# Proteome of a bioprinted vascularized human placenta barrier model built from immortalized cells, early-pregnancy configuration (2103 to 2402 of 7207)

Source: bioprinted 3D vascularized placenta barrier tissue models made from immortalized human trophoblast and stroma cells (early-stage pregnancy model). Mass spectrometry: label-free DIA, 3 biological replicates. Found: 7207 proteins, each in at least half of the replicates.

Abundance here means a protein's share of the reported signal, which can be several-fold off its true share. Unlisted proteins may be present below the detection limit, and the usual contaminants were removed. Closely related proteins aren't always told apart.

symbol	accession	protein	share (ppm)
UQCRQ	O14949	Cytochrome b-c1 complex subunit 8	57
TMED1	Q13445	Transmembrane emp24 domain-containing protein 1	57
STRN3	Q13033	Striatin-3	57
RAB35	Q15286	Ras-related protein Rab-35	57
AASDHPPT	Q9NRN7	L-aminoadipate-semialdehyde dehydrogenase-phosphopantetheinyl transferase	56
PPP2R2A	P63151	Serine/threonine-protein phosphatase 2A 55 kDa regulatory subunit B alpha isoform	56
ARHGEF7	Q14155	Rho guanine nucleotide exchange factor 7	56
PSIP1	O75475	PC4 and SFRS1-interacting protein	56
DCK	P27707	Deoxycytidine kinase	56
S100A13	Q99584	Protein S100-A13	56
KIAA2013	Q8IYS2	Uncharacterized protein KIAA2013	56
INHBA	P08476	Inhibin beta A chain	56
PDLIM7	Q9NR12	PDZ and LIM domain protein 7	56
TMEM167A	Q8TBQ9	Protein kish-A	56
PIK3R4	Q99570	Phosphoinositide 3-kinase regulatory subunit 4	56
GRB10	Q13322	Growth factor receptor-bound protein 10	56
PPM1A	P35813	Protein phosphatase 1A	56
PCCB	P05166	Propionyl-CoA carboxylase beta chain, mitochondrial	56
COX20	Q5RI15	Cytochrome c oxidase assembly protein COX20, mitochondrial	56
SLC5A6	Q9Y289	Sodium-dependent multivitamin transporter	56
NUDT2	P50583	Bis(5'-nucleosyl)-tetraphosphatase [asymmetrical]	56
SLC9A1	P19634	Sodium/hydrogen exchanger 1	56
HGFAC	Q04756	Hepatocyte growth factor activator serine protease	56
DDRGK1	Q96HY6	DDRGK domain-containing protein 1	56
VPS11	Q9H270	Vacuolar protein sorting-associated protein 11 homolog	56
UBXN4	Q92575	UBX domain-containing protein 4	55
ARL3	P36405	ADP-ribosylation factor-like protein 3	55
EMC7	Q9NPA0	Endoplasmic reticulum membrane protein complex subunit 7	55
EXOSC7	Q15024	Exosome complex component RRP42	55
ODR4	Q5SWX8	Protein odr-4 homolog	55
ARMC8	Q8IUR7	Armadillo repeat-containing protein 8	55
DOCK1	Q14185	Dedicator of cytokinesis protein 1	55
SCAF11	Q99590	Protein SCAF11	55
NAGLU	P54802	Alpha-N-acetylglucosaminidase	55
NTMT1	Q9BV86	N-terminal Xaa-Pro-Lys N-methyltransferase 1	55
CMBL	Q96DG6	Carboxymethylenebutenolidase homolog	55
CRYBG2	Q8N1P7	Beta/gamma crystallin domain-containing protein 2	55
SDCBP	O00560	Syntenin-1	55
VPS13A	Q96RL7	Intermembrane lipid transfer protein VPS13A	55
TEX10	Q9NXF1	Testis-expressed protein 10	55
TKFC	Q3LXA3	Triokinase/FMN cyclase	55
RAB5A	P20339	Ras-related protein Rab-5A	55
ASMTL	O95671	Probable bifunctional dTTP/UTP pyrophosphatase/methyltransferase protein	55
UBE4A	Q14139	Ubiquitin conjugation factor E4 A	55
PLXNA2	O75051	Plexin-A2	55
BLVRB	P30043	Flavin reductase (NADPH)	55
DDX18	Q9NVP1	ATP-dependent RNA helicase DDX18	55
DDX47	Q9H0S4	Probable ATP-dependent RNA helicase DDX47	55
EXOSC2	Q13868	Exosome complex component RRP4	55
SERPINB8	P50452	Serpin B8	55
CSNK2B	P67870	Casein kinase II subunit beta	55
TUBA1A	Q71U36	Tubulin alpha-1A chain	55
PSMG1	O95456	Proteasome assembly chaperone 1	54
DPYD	Q12882	Dihydropyrimidine dehydrogenase [NADP(+)]	54
CARM1	Q86X55	Histone-arginine methyltransferase CARM1	54
USP8	P40818	Ubiquitin carboxyl-terminal hydrolase 8	54
ADAMTSL4	Q6UY14	ADAMTS-like protein 4	54
ERH	P84090	Enhancer of rudimentary homolog	54
DHRS1	Q96LJ7	Dehydrogenase/reductase SDR family member 1	54
TOP2B	Q02880	DNA topoisomerase 2-beta	54
NUP43	Q8NFH3	Nucleoporin Nup43	54
RAB12	Q6IQ22	Ras-related protein Rab-12	54
TOLLIP	Q9H0E2	Toll-interacting protein	54
NUP88	Q99567	Nuclear pore complex protein Nup88	54
MGAT1	P26572	Alpha-1,3-mannosyl-glycoprotein 2-beta-N-acetylglucosaminyltransferase	54
ASNS	P08243	Asparagine synthetase [glutamine-hydrolyzing]	54
THBS4	P35443	Thrombospondin-4	54
RAB11B	Q15907	Ras-related protein Rab-11B	54
TNC	P24821	Tenascin	54
ARPC5	O15511	Actin-related protein 2/3 complex subunit 5	54
WAPL	Q7Z5K2	Wings apart-like protein homolog	54
COG4	Q9H9E3	Conserved oligomeric Golgi complex subunit 4	54
CYCS	P99999	Cytochrome c	54
CERS2	Q96G23	Ceramide synthase 2	54
RNF40	O75150	E3 ubiquitin-protein ligase BRE1B	53
DNAJC7	Q99615	DnaJ homolog subfamily C member 7	53
FAM20B	O75063	Glycosaminoglycan xylosylkinase	53
SRI	P30626	Sorcin	53
TMEM97	Q5BJF2	Sigma intracellular receptor 2	53
WLS	Q5T9L3	Protein wntless homolog	53
AARS2	Q5JTZ9	Alanine--tRNA ligase, mitochondrial	53
IVNS1ABP	Q9Y6Y0	Influenza virus NS1A-binding protein	53
B4GALT1	P15291	Beta-1,4-galactosyltransferase 1	53
ANK3	Q12955	Ankyrin-3	53
ELOB	Q15370	Elongin-B	53
DOCK5	Q9H7D0	Dedicator of cytokinesis protein 5	53
LHPP	Q9H008	Phospholysine phosphohistidine inorganic pyrophosphate phosphatase	53
TFPI	P10646	Tissue factor pathway inhibitor	53
LRRC57	Q8N9N7	Leucine-rich repeat-containing protein 57	53
GBP1	P32455	Guanylate-binding protein 1	53
AKR7A2	O43488	Aflatoxin B1 aldehyde reductase member 2	53
TMEM87A	Q8NBN3	Transmembrane protein 87A	53
NRK	Q7Z2Y5	Nik-related protein kinase	53
PTBP3	O95758	Polypyrimidine tract-binding protein 3	53
APOOL	Q6UXV4	MICOS complex subunit MIC27	53
SIGMAR1	Q99720	Sigma non-opioid intracellular receptor 1	53
AHCYL1	O43865	S-adenosylhomocysteine hydrolase-like protein 1	53
GNAI3	P08754	Guanine nucleotide-binding protein G(i) subunit alpha-3	53
EPS15	P42566	Epidermal growth factor receptor substrate 15	53
DHX16	O60231	Pre-mRNA-splicing factor ATP-dependent RNA helicase DHX16	53
NCSTN	Q92542	Nicastrin	52
NAA10	P41227	N-alpha-acetyltransferase 10	52
GTF3C3	Q9Y5Q9	General transcription factor 3C polypeptide 3	52
CLINT1	Q14677	Clathrin interactor 1	52
VPS4B	O75351	Vacuolar protein sorting-associated protein 4B	52
ALDH3A2	P51648	Aldehyde dehydrogenase family 3 member A2	52
RAB25	P57735	Ras-related protein Rab-25	52
DSE	Q9UL01	Dermatan-sulfate epimerase	52
UBXN7	O94888	UBX domain-containing protein 7	52
ECHDC1	Q9NTX5	Ethylmalonyl-CoA decarboxylase	52
PRKAR2B	P31323	cAMP-dependent protein kinase type II-beta regulatory subunit	52
FAT1	Q14517	Protocadherin Fat 1	52
PTTG1IP	P53801	Pituitary tumor-transforming gene 1 protein-interacting protein	52
KIF2A	O00139	Kinesin-like protein KIF2A	52
CTPS2	Q9NRF8	CTP synthase 2	52
NUP37	Q8NFH4	Nucleoporin Nup37	52
MAP2K4	P45985	Dual specificity mitogen-activated protein kinase kinase 4	52
OSBPL8	Q9BZF1	Oxysterol-binding protein-related protein 8	52
OGT	O15294	UDP-N-acetylglucosamine--peptide N-acetylglucosaminyltransferase 110 kDa subunit	52
NAPRT	Q6XQN6	Nicotinate phosphoribosyltransferase	52
UFSP2	Q9NUQ7	Ufm1-specific protease 2	52
RAVER1	Q8IY67	Ribonucleoprotein PTB-binding 1	52
ELMOD2	Q8IZ81	ELMO domain-containing protein 2	52
TUBGCP2	Q9BSJ2	Gamma-tubulin complex component 2	52
OS9	Q13438	Protein OS-9	52
CGA	P01215	Glycoprotein hormones alpha chain	52
DGKA	P23743	Diacylglycerol kinase alpha	52
PRPF31	Q8WWY3	U4/U6 small nuclear ribonucleoprotein Prp31	52
ECM1	Q16610	Extracellular matrix protein 1	52
OSBPL9	Q96SU4	Oxysterol-binding protein-related protein 9	52
CCDC93	Q567U6	Coiled-coil domain-containing protein 93	52
POLD2	P49005	DNA polymerase delta subunit 2	52
PVR	P15151	Poliovirus receptor	52
SART1	O43290	U4/U6.U5 tri-snRNP-associated protein 1	52
DBT	P11182	Lipoamide acyltransferase component of branched-chain alpha-keto acid dehydrogenase complex, mitochondrial	51
FUCA1	P04066	Tissue alpha-L-fucosidase	51
NES	P48681	Nestin	51
PRKAA1	Q13131	5'-AMP-activated protein kinase catalytic subunit alpha-1	51
QSOX1	O00391	Sulfhydryl oxidase 1	51
PBXIP1	Q96AQ6	Pre-B-cell leukemia transcription factor-interacting protein 1	51
CISD1	Q9NZ45	CDGSH iron-sulfur domain-containing protein 1	51
RIF1	Q5UIP0	Telomere-associated protein RIF1	51
LUM	P51884	Lumican	51
TBRG4	Q969Z0	FAST kinase domain-containing protein 4	51
RANBP1	P43487	Ran-specific GTPase-activating protein	51
IFT25	Q9Y547	Intraflagellar transport protein 25 homolog	51
PIGK	Q92643	GPI-anchor transamidase	51
SPCS1	Q9Y6A9	Signal peptidase complex subunit 1	51
STAT2	P52630	Signal transducer and activator of transcription 2	51
MGAT2	Q10469	Alpha-1,6-mannosyl-glycoprotein 2-beta-N-acetylglucosaminyltransferase	51
MYG1	Q9HB07	MYG1 exonuclease	51
HMGB3	O15347	High mobility group protein B3	51
HNRNPAB	Q99729	Heterogeneous nuclear ribonucleoprotein A/B	51
GDA	Q9Y2T3	Guanine deaminase	51
GEMIN4	P57678	Gem-associated protein 4	51
ARFGEF2	Q9Y6D5	Brefeldin A-inhibited guanine nucleotide-exchange protein 2	51
PELO	Q9BRX2	Protein pelota homolog	51
EGLN1	Q9GZT9	Egl nine homolog 1	51
TBC1D5	Q92609	TBC1 domain family member 5	51
RAB5B	P61020	Ras-related protein Rab-5B	51
ITGA1	P56199	Integrin alpha-1	51
TUBB4A	P04350	Tubulin beta-4A chain	51
S100A16	Q96FQ6	Protein S100-A16	51
PKLR	P30613	Pyruvate kinase PKLR	51
ADAMTS1	Q9UHI8	A disintegrin and metalloproteinase with thrombospondin motifs 1	51
PAF1	Q8N7H5	RNA polymerase II-associated factor 1 homolog	51
FBN1	P35555	Fibrillin-1	50
SLC12A2	P55011	Solute carrier family 12 member 2	50
CASP6	P55212	Caspase-6	50
VPS33A	Q96AX1	Vacuolar protein sorting-associated protein 33A	50
GMDS	O60547	GDP-mannose 4,6 dehydratase	50
PWP1	Q13610	Periodic tryptophan protein 1 homolog	50
ATP2C1	P98194	Calcium-transporting ATPase type 2C member 1	50
MRPS9	P82933	Small ribosomal subunit protein uS9m	50
ABCC1	P33527	Multidrug resistance-associated protein 1	50
POLR1A	O95602	DNA-directed RNA polymerase I subunit RPA1	50
NOS3	P29474	Nitric oxide synthase 3	50
PSMB5	P28074	Proteasome subunit beta type-5	50
RCN3	Q96D15	Reticulocalbin-3	50
DIAPH2	O60879	Protein diaphanous homolog 2	50
NIPSNAP2	O75323	Protein NipSnap homolog 2	50
PRPF38A	Q8NAV1	Pre-mRNA-splicing factor 38A	50
GPRC5A	Q8NFJ5	Retinoic acid-induced protein 3	50
YARS2	Q9Y2Z4	Tyrosine--tRNA ligase, mitochondrial	50
RAB23	Q9ULC3	Ras-related protein Rab-23	50
QSOX2	Q6ZRP7	Sulfhydryl oxidase 2	50
TBCA	O75347	Tubulin-specific chaperone A	50
ATP6AP1	Q15904	V-type proton ATPase subunit S1	50
PABPN1	Q86U42	Polyadenylate-binding protein 2	50
P0DOX8	P0DOX8	Immunoglobulin lambda-1 light chain	50
MANF	P55145	Mesencephalic astrocyte-derived neurotrophic factor	50
GLMN	Q92990	Glomulin	50
PDP1	Q9P0J1	[Pyruvate dehydrogenase [acetyl-transferring]]-phosphatase 1, mitochondrial	50
INTS3	Q68E01	Integrator complex subunit 3	50
FUBP3	Q96I24	Far upstream element-binding protein 3	49
ATP11A	P98196	Phospholipid-transporting ATPase IH	49
ACTR1B	P42025	Beta-centractin	49
UBA5	Q9GZZ9	Ubiquitin-like modifier-activating enzyme 5	49
PC	P11498	Pyruvate carboxylase, mitochondrial	49
GTF3C1	Q12789	General transcription factor 3C polypeptide 1	49
DOCK6	Q96HP0	Dedicator of cytokinesis protein 6	49
HELLS	Q9NRZ9	Lymphoid-specific helicase	49
LYPLAL1	Q5VWZ2	Lysophospholipase-like protein 1	49
NEMF	O60524	Ribosome quality control complex subunit NEMF	49
OTULIN	Q96BN8	Ubiquitin thioesterase otulin	49
SLC44A1	Q8WWI5	Choline transporter-like protein 1	49
DLG1	Q12959	Disks large homolog 1	49
MDN1	Q9NU22	Midasin	49
UFM1	P61960	Ubiquitin-fold modifier 1	49
MYO9B	Q13459	Unconventional myosin-IXb	49
SCAMP3	O14828	Secretory carrier-associated membrane protein 3	49
NME2	P22392	Nucleoside diphosphate kinase B	49
RPS15	P62841	Small ribosomal subunit protein uS19	49
PPM1B	O75688	Protein phosphatase 1B	49
ASAP2	O43150	Arf-GAP with SH3 domain, ANK repeat and PH domain-containing protein 2	49
PPT1	P50897	Palmitoyl-protein thioesterase 1	49
COG2	Q14746	Conserved oligomeric Golgi complex subunit 2	49
SLC25A20	O43772	Mitochondrial carnitine/acylcarnitine carrier protein	49
RPLP1	P05386	Large ribosomal subunit protein P1	49
MOB1B	Q7L9L4	MOB kinase activator 1B	49
RPA3	P35244	Replication protein A 14 kDa subunit	49
AARSD1	Q9BTE6	Alanyl-tRNA editing protein Aarsd1	49
SNTB2	Q13425	Beta-2-syntrophin	49
METTL16	Q86W50	RNA N(6)-adenosine-methyltransferase METTL16	49
ZC3H11A	O75152	Zinc finger CCCH domain-containing protein 11A	48
DNAJB4	Q9UDY4	DnaJ homolog subfamily B member 4	48
SOD1	P00441	Superoxide dismutase [Cu-Zn]	48
RAB9A	P51151	Ras-related protein Rab-9A	48
GORASP2	Q9H8Y8	Golgi reassembly-stacking protein 2	48
TFPI2	P48307	Tissue factor pathway inhibitor 2	48
CDK7	P50613	Cyclin-dependent kinase 7	48
FNDC3A	Q9Y2H6	Fibronectin type-III domain-containing protein 3A	48
GPAA1	O43292	GPI-anchor transamidase component GPAA1	48
NMES1	Q9C002	Normal mucosa of esophagus-specific gene 1 protein	48
ECI2	O75521	Enoyl-CoA delta isomerase 2	48
HNRNPLL	Q8WVV9	Heterogeneous nuclear ribonucleoprotein L-like	48
KPNA3	O00505	Importin subunit alpha-4	48
CASP8	Q14790	Caspase-8	48
TXNRD2	Q9NNW7	Thioredoxin reductase 2, mitochondrial	48
LAMB2	P55268	Laminin subunit beta-2	48
GIT1	Q9Y2X7	ARF GTPase-activating protein GIT1	48
GSDMD	P57764	Gasdermin-D	48
AGO2	Q9UKV8	Protein argonaute-2	48
PCCA	P05165	Propionyl-CoA carboxylase alpha chain, mitochondrial	48
TRAPPC4	Q9Y296	Trafficking protein particle complex subunit 4	48
ACOT1	Q86TX2	Acyl-coenzyme A thioesterase 1	48
STX5	Q13190	Syntaxin-5	48
EMG1	Q92979	Ribosomal RNA small subunit methyltransferase NEP1	48
KIF2C	Q99661	Kinesin-like protein KIF2C	48
VPS16	Q9H269	Vacuolar protein sorting-associated protein 16 homolog	47
CRYL1	Q9Y2S2	Lambda-crystallin homolog	47
RPAP3	Q9H6T3	RNA polymerase II-associated protein 3	47
VKORC1	Q9BQB6	Vitamin K epoxide reductase complex subunit 1	47
LRRC1	Q9BTT6	Leucine-rich repeat-containing protein 1	47
NRM	Q8IXM6	Nurim	47
TSPAN14	Q8NG11	Tetraspanin-14	47
YIPF4	Q9BSR8	Protein YIPF4	47
JPT2	Q9H910	Jupiter microtubule associated homolog 2	47
NOC2L	Q9Y3T9	Nucleolar complex protein 2 homolog	47
CSNK1A1	P48729	Casein kinase I isoform alpha	47
TMEM245	Q9H330	Transmembrane protein 245	47
PEDS1	A5PLL7	Plasmanylethanolamine desaturase 1	47
MAPK13	O15264	Mitogen-activated protein kinase 13	47
RETSAT	Q6NUM9	All-trans-retinol 13,14-reductase	47
FTSJ3	Q8IY81	pre-rRNA 2'-O-ribose RNA methyltransferase FTSJ3	47
HNRNPH3	P31942	Heterogeneous nuclear ribonucleoprotein H3	47
CASP10	Q92851	Caspase-10	47
SEC14L2	O76054	SEC14-like protein 2	47
MMRN2	Q9H8L6	Multimerin-2	47
B2M	P61769	Beta-2-microglobulin	47
DYNLT1	P63172	Dynein light chain Tctex-type 1	47
OXCT1	P55809	Succinyl-CoA:3-ketoacid coenzyme A transferase 1, mitochondrial	47
DHX36	Q9H2U1	ATP-dependent DNA/RNA helicase DHX36	47
AP3M2	P53677	AP-3 complex subunit mu-2	46
HAGH	Q16775	Hydroxyacylglutathione hydrolase, mitochondrial	46
ATXN2L	Q8WWM7	Ataxin-2-like protein	46
VPS36	Q86VN1	Vacuolar protein-sorting-associated protein 36	46
THY1	P04216	Thy-1 membrane glycoprotein	46
UEVLD	Q8IX04	Ubiquitin-conjugating enzyme E2 variant 3	46
LRSAM1	Q6UWE0	E3 ubiquitin-protein ligase LRSAM1	46
CFB	P00751	Complement factor B	46
IST1	P53990	IST1 homolog	46
OCIAD1	Q9NX40	OCIA domain-containing protein 1	46
AMY1A	P0DUB6	Alpha-amylase 1A	46
DICER1	Q9UPY3	Endoribonuclease Dicer	46
PKN1	Q16512	Serine/threonine-protein kinase N1	46
COPS7A	Q9UBW8	COP9 signalosome complex subunit 7a	46
SESTD1	Q86VW0	SEC14 domain and spectrin repeat-containing protein 1	46
FAU	P62861	Ubiquitin-like FUBI-ribosomal protein eS30 fusion protein	46
SNX3	O60493	Sorting nexin-3	46
CPSF2	Q9P2I0	Cleavage and polyadenylation specificity factor subunit 2	46
LLGL1	Q15334	Lethal(2) giant larvae protein homolog 1	46
KIAA1217	Q5T5P2	Sickle tail protein homolog	46
FNBP1L	Q5T0N5	Formin-binding protein 1-like	46
ANGPT1	Q15389	Angiopoietin-1	46
PSMD10	O75832	26S proteasome non-ATPase regulatory subunit 10	46
TELO2	Q9Y4R8	Telomere length regulation protein TEL2 homolog	46
RAPGEF2	Q9Y4G8	Rap guanine nucleotide exchange factor 2	46
LAMA3	Q16787	Laminin subunit alpha-3	46
SNRNP40	Q96DI7	U5 small nuclear ribonucleoprotein 40 kDa protein	46